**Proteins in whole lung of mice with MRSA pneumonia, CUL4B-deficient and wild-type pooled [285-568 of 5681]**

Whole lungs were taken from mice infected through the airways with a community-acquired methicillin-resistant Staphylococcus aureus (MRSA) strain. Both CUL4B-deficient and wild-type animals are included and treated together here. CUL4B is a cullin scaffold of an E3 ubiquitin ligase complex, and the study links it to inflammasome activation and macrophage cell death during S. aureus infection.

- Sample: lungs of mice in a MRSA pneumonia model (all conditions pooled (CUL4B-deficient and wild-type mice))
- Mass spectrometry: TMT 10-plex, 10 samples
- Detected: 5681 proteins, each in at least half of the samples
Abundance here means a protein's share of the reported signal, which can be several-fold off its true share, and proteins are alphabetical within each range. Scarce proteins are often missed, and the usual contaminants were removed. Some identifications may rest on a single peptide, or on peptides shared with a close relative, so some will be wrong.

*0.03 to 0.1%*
- Aars1 [Q8BGQ7]
- Abce1 [P61222]
- Acaca [Q5SWU9]
- Acadm [P45952]
- Acads [Q07417]
- Acat1 [Q8QZT1]
- Ace [P09470]
- Aco1 [P28271]
- Acsl1 [D3Z041]
- Acsl5 [Q8JZR0]
- Actc1 [P68033]
- Actr1a [P61164]
- Adk [P55264]
- Adss1 [P28650]
- Afdn [E9Q9C3]
- Aldh1a7 [O35945]
- Aldh1l1 [Q8R0Y6]
- Aldh3a1 [P47739]
- Aldh7a1 [Q9DBF1]
- Aldh9a1 [Q9JLJ2]
- Aox3 [G3X982]
- Ap2a2 [P17427]
- Apeh [A0A0R4J107]
- Arcn1 [Q5XJY5]
- Arf1 [P84078]
- Atp5c1 [Q8C2Q8]
- Atp5po [Q9DB20]
- Atp6v1b2 [P62814]
- Bgn [P28653]
- Blvra [Q9CY64]
- Bpgm [P15327]
- C4b [P01029]
- C5 [P06684]
- C7 [D3YXF5]
- C8a [Q8K182]
- Ca1 [P13634]
- Cand1 [Q6ZQ38]
- Capn1 [O35350]
- Capza1 [Q5RKN9]
- Cavin1 [O54724]
- Cavin2 [Q63918]
- Cbr1 [P48758]
- Cct2 [P80314]
- Cct4 [P80315]
- Cct6a [Q52KG9]
- Cdc37 [Q61081]
- Cfi [Q61129]
- Cgn [D3YUW7]
- Chi3l1 [Q61362]
- Ckb [Q04447]
- Clic1 [Q9Z1Q5]
- Clic4 [Q9QYB1]
- Clic5 [A0A668KLB7]
- Clu [Q06890]
- Cmpk1 [Q9DBP5]
- Cnn2 [Q08093]
- Copa [Q8CIE6]
- Copb2 [O55029]
- Coro7 [Q9D2V7]
- Cotl1 [Q9CQI6]
- Csrp1 [P97315]
- Ctsd [P18242]
- Cttn [Q60598]
- Cyb5r3 [Q9DCN2]
- Cycs [P62897]
- Cyp2f2 [P33267]
- Cyrib [Q921M7]
- Dctn1 [E9Q586]
- Ddah1 [Q9CWS0]
- Ddb1 [Q3U1J4]
- Ddx1 [Q91VR5]
- Ddx17 [Q501J6]
- Ddx3x [Q62167]
- Decr1 [Q9CQ62]
- Des [P31001]
- Dhx15 [O35286]
- Dhx9 [A0A087WPL5]
- Dlat [Q8BMF4]
- Dnm2 [P39054]
- Dpp3 [Q99KK7]
- Dpysl3 [E9PWE8]
- Echs1 [Q8BH95]
- Eci1 [P42125]
- Eef1g [Q9D8N0]
- Efhd2 [Q8C845]
- Eif3a [P23116]
- Eif3b [Q8JZQ9]
- Eif4g1 [E9Q9E1]
- Eif5a [P63242]
- Eml1 [Q05BC3]
- Eml2 [Q7TNG5]
- Enpep [P16406]
- Epb41l2 [O70318]
- Ephx1 [Q9D379]
- Erap1 [Q9EQH2]
- Esd [Q9R0P3]
- Etfdh [Q921G7]
- F13a1 [Q8BH61]
- F2 [P19221]
- Fabp4 [P04117]
- Fkbp4 [P30416]
- Flii [Q9JJ28]
- Flnc [Q8VHX6]
- Fmo1 [P50285]
- Fus [P56959]
- Ganab [Q8BHN3]
- Gart [Q64737]
- Gimap4 [Q99JY3]
- Gnai2 [P08752]
- Gpd1 [E0CXN5]
- Gpx1 [P11352]
- Gsr [P47791]
- Gsta4 [P24472]
- Gstk1 [Q9DCM2]
- H2bc3 [Q64475]
- Hadh [Q61425]
- Hadhb [Q99JY0]
- Hcls1 [P49710]
- Hdgf [P51859]
- Hibadh [Q99L13]
- Hk2 [O08528]
- Hmgb1 [P63158]
- Hmgb2 [P30681]
- Hnrnpa3 [Q8BG05]
- Hnrnpab [Q99020]
- Hnrnph1 [Q8C2Q7]
- Hnrnpr [Q8VHM5]
- Hrg [A0A0R4J039]
- Hspa1a [Q61696]
- Hspb1 [P14602]
- Hspg2 [B1B0C7]
- Hsph1 [Q61699]
- Iars1 [Q8BU30]
- Icam1 [P13597]
- Idh3a [A0A1L1STE6]
- Ighg1 [A0A0A6YWR2]
- Ighm [P01872]
- Impa1 [Q924B0]
- Inhca [Q9DBD0]
- Itgam [G5E8F1]
- Itgb1 [P09055]
- Itih1 [F8WJ05]
- Ivd [Q9JHI5]
- Kars [Q8R2P8]
- Khsrp [Q3U0V1]
- Klc1 [Q8CD76]
- Kpnb1 [P70168]
- Krt19 [P19001]
- Lamb1 [E9QN70]
- Lamc1 [F8VQJ3]
- Lap3 [Q9CPY7]
- Lcn2 [P11672]
- Ldhb [A0A6I8MX27]
- Lims1 [E9QP62]
- Lpp [Q8BFW7]
- Lum [P51885]
- Mapk3 [Q63844]
- Mapt [A0A0A0MQC7]
- Mb [P04247]
- Me1 [P06801]
- Mettl7a1 [Q8C6B0]
- Mpo [P11247]
- Myl6 [Q60605]
- Myo1b [P46735]
- Myof [A0A286YDF5]
- Nampt [Q99KQ4]
- Naxd [Q9CZ42]
- Naxe [Q8K4Z3]
- Ncf1 [Q09014]
- Nebl [Q9DC07]
- Nedd4 [P46935]
- Nit2 [Q9JHW2]
- Npc2 [Q9Z0J0]
- Npm1 [Q61937]
- Nsf [P46460]
- Oat [P29758]
- Oxct1 [Q9D0K2]
- Pa2g4 [P50580]
- Pacsin2 [Q9WVE8]
- Pakap [A2API8]
- Park7 [Q99LX0]
- Pccb [Q99MN9]
- Pdcd6ip [Q9WU78]
- Pdha1 [P35486]
- Pdhb [Q9D051]
- Pdia6 [Q3TML0]
- Pebp1 [P70296]
- Pfkp [Q8C605]
- Pgm2 [Q7TSV4]
- Plcg2 [Q8CIH5]
- Ppa1 [Q9D819]
- Ppp1r12a [Q9DBR7]
- Ppp2r1a [Q76MZ3]
- Prkar2a [Q8K1M3]
- Prpf8 [Q99PV0]
- Prx [A0A5F8MQ58]
- Psma4 [Q9R1P0]
- Psma6 [Q9QUM9]
- Psma7 [Q9Z2U0]
- Psmc1 [P62192]
- Psmc2 [Q8BVQ9]
- Psmc5 [P62196]
- Psmd11 [Q8BG32]
- Psmd13 [Q9WVJ2]
- Psmd2 [Q8VDM4]
- Psmd3 [P14685]
- Psme1 [P97371]
- Ptbp1 [P17225]
- Ptpn6 [P29351]
- Pxn [F8VQ28]
- Qars1 [Q8BML9]
- Rab11b [P46638]
- Rab14 [Q91V41]
- Rab7a [P51150]
- Rac1 [Q3TLP8]
- Rack1 [P68040]
- Ranbp2 [Q9ERU9]
- Rap1b [Q99JI6]
- Rdx [P26043]
- Rock1 [P70335]
- Rock2 [F8VPK5]
- Rpl17 [Q9CPR4]
- Rpl23a [P62751]
- Rpl3 [P27659]
- Rpl4 [Q9D8E6]
- Rplp0 [P14869]
- Rpn1 [Q91YQ5]
- Rps13 [P62301]
- Rps2 [P25444]
- Rps4x [P62702]
- Rps6 [P62754]
- Rsu1 [Q01730]
- Rtcb [Q99LF4]
- Sae1 [Q9R1T2]
- Sars [Q8C483]
- Scp2 [P32020]
- Sec31a [Q3UPL0]
- Septin11 [Q8C1B7]
- Septin2 [P42208]
- Serpina1b [P22599]
- Serpina1c [A0A0R4J0X5]
- Serpina1e [Q00898]
- Serpina3n [G3X8T9]
- Serpinf2 [Q61247]
- Sf3b1 [G5E866]
- Sfpq [Q8VIJ6]
- Sh3bgrl [Q9JJU8]
- Slc25a3 [Q8VEM8]
- Slk [O54988]
- Snrnp200 [Q6P4T2]
- Snx2 [Q9CWK8]
- Snx6 [Q6P8X1]
- Sord [Q64442]
- Spr [Q91XH5]
- Spta1 [P08032]
- Ssb [P32067]
- St13 [Q99L47]
- Stat1 [Q8C3V4]
- Svil [E9Q3Z5]
- Syncrip [A0A0R4J259]
- Tardbp [Q921F2]
- Tars1 [Q9D0R2]
- Tgm2 [P21981]
- Thbs1 [Q80YQ1]
- Tnks1bp1 [P58871]
- Tpm2 [P58774]
- Tpm3 [E9Q7Q3]
- Tpm3-rs7 [D3Z2H9]
- Tpp2 [Q64514]
- Tppp3 [Q9CRB6]
- Tuba4a [A0A0A0MQA5]
- Tubb2a [Q7TMM9]
- Tufm [Q8BFR5]
- Txnrd1 [Q9JMH6]
- Ugp2 [Q91ZJ5]
- Upf1 [Q9EPU0]
- Vars1 [Q9Z1Q9]
- Vat1 [Q62465]
- Vdac1 [Q60932]
- Vdac2 [G3UX26]
- Xpnpep1 [Q3UE92]
- Yars1 [Q91WQ3]
- Ywhah [P68510]
- Zyx [Q62523]